Title: Tb927.11.6160 – eukaryotic release factor 3, putative, Trypanosoma brucei [Tb927.11.6160:mRNA-p1]

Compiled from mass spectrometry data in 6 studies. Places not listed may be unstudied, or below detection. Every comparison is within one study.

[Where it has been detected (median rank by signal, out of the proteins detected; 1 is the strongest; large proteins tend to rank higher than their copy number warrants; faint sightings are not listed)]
* cultured cells; #560 of 3700 (4 studies, 210 to 690)
* bloodstream form; #850 of 3900 (1 study)

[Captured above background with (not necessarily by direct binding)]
* streptavidin pull-downs of biotinylated proteins from Trypanosoma brucei bloodstream-form cells | PABP1-TurboID pull-down vs untagged wild-type control | quantified only in PABP1 bait (n=3)